# Chaetomium thermophilum Fatty acid hydroxylase domain-containing protein (CTHT_0019590) [G0S343]

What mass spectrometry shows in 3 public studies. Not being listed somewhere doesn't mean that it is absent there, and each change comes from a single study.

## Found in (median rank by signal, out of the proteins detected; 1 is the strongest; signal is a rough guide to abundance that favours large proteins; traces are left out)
cultured cells; no. 1400 of 5000 (1 study)
mycelium; no. 2500 of 3700 (1 study)

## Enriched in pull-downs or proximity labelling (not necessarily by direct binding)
SND3-TwinStrep/CCDC47-FLAG pull-down vs wild-type control pull-down — anti-FLAG pull-downs from Chaetomium thermophilum membranes — quantified only in SND3/CCDC47 IP (n=4)